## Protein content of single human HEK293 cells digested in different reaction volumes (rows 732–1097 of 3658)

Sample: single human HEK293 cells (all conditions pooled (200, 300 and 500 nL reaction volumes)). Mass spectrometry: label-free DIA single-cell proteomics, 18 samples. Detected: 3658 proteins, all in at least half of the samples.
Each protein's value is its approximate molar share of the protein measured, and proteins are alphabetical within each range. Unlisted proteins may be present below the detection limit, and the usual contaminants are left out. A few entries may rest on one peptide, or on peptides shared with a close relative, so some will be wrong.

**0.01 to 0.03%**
AAMP
AARS1
ABHD10
ACBD3
ACY1
ACYP1
AFG3L2
AGK
AIP
AK1
AK4
ALDH1B1
ALDH7A1
ANP32B
ANXA7
ARF4
ARF5
ARG1
ARL3
ARL6IP5
ARPC5
ATAD3A
ATOX1
ATP2A2
ATP6V0D1
ATP6V1A
ATP6V1B2
ATXN7L3B
BACC1
BAG2
BAX
BCLAF1
BRIX1
BZW1
CAPNS1
CARM1
CCDC12
CCDC6
CDC73
CFAP20
CFL2
CHLSN
CHMP3
CHMP4B
CHRAC1
CIAPIN1
CLINT1
CLPB
CLPP
CLTA
CLTC
CNPY2
COA6
COL3A1
COPB2
COPS8
COX17
COX7A2L
CPNE3
CRABP2
CSDE1
CSNK2B
CSRP2
CTPS2
CTSD
CYP51A1
CZIB
DAP3
DCTN2
DCTN3
DCUN1D5
DCXR
DDX27
DDX46
DDX56
DDX6
DEK
DENR
DHRS4
DNAJB1
DNAJB11
DNAJB6
DNPH1
DPM1
DPY30
DR1
EBNA1BP2
ECH1
ECI1
EFTUD2
EIF2S3
EIF3E
EIF3H
EIF3L
EIF4EBP1
EMC6
EMG1
ENAH
ENY2
ERG28
EXOSC6
EXOSC8
EZR
FAM50A
GEMIN6
GET3
GINS3
GMPPB
GNG12
GNPDA1
GORASP2
GTF2F2
GTF2I
H1-10
HACD3
HDDC2
HDGFL2
HDLBP
HEBP2
HEXB
HINT2
HK1
HMGA2
HMGB2
HSPA4L
HYPK
IARS2
IDH2
IGF2BP3
IK
IMMT
IMP3
IMPDH1
IPO4
IQGAP1
ISOC1
KCTD12
KRR1
LAMTOR3
LAP3
LASP1
LETM1
LLPH
LMAN1
LMAN2
LRRC40
LSM12
LSM5
LSM6
LSM8
LTA4H
LYRM4
LYRM7
MAGOH
MAGT1
MANF
MAPK3
MARS1
MAT2B
MCM4
MCM5
MLEC
MMTAG2
MORF4L2
MPDU1
MRI1
MRPL1
MRPL19
MRPL22
MRPL28
MRPL3
MRPL34
MRPS15
MRPS2
MSH2
MTDH
MYL6B
NAA15
NAMPT
NARS1
NDUFA2
NDUFA3
NOP16
NOP2
NOP58
NSA2
NSDHL
NSF
NSUN2
NTPCR
NUDT21
NUP62
NUP93
OTUB1
PAFAH1B1
PDCD10
PDHA1
PDXP
PEA15
PES1
PFAS
PFKM
PFKP
PGM2
PHF6
PIN1
PMPCA
PMPCB
PMVK
POLDIP3
POLE4
POLR1D
PPME1
PPP1CC
PPP1R7
PQBP1
PRDX4
PRKAR2A
PRPF3
PRPF40A
PRPS2
PSMA2
PSMA6
PSMB1
PSMC6
PSMD1
PSMD10
PSMG1
PURA
PYCR2
PYGB
QARS1
QKI
RAB14
RAB1B
RAB35
RAB8A
RAB9A
RABL6
RBM28
RBM39
RDH11
REXO2
RFC2
RFC5
RO60
RPL19
RPP30
RPS29
RRM2
RRP1
RSL24D1
RTRAF
RUNX3
RWDD1
SAMM50
SCO2
SCP2
SDAD1
SEC61G
SEPTIN2
SEPTIN9
SF3A3
SKIC8
SLC25A1
SLC25A22
SLC3A2
SLC7A5
SLX9
SMC3
SMNDC1
SMU1
SNCB
SNX12
SNX2
SNX5
SNX6
SPCS2
SRRT
SRSF5
STEEP1
STRAP
SUCLA2
SUCLG1
SUCLG2
SURF4
TCERG1
TES
TFG
TFRC
TIMM44
TIPRL
TMED4
TMED5
TMPO
TNPO1
TOMM34
TPI1
TRA2A
TRAPPC2L
TRMT10C
TSNAX
TTC4
TTLL12
TUBG1
TXLNG
TXNDC5
TXNL1
UBA2
UBE2C
UBE2T
UBL4A
UBLCP1
UBTF
UMPS
UPF1
USP14
USP5
UTP15
VAMP2
VARS1
VPS26A
VTA1
WBP11
WDR12
WDR18
WDR77
YKT6
YTHDF1
ZC3H15

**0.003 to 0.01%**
ACAT2
ALDH2
AMOTL1
AP2M1
APPL1
C6orf201
CGGBP1
DBN1
DDX54
EFHD1
ELOC
GLA
HINT1
IDH3A
KIF2A
KYAT3
LAMP1
ME2
MRPL21
MRPL53
MRPS27
NAPA
NDUFAF2
PAM16
PAPSS1
PDLIM1
PNPT1
PPA2
PPP1R14B
PRAF2
RBM34
SAE1
SMC4
TP53RK
TUBB6
UQCRQ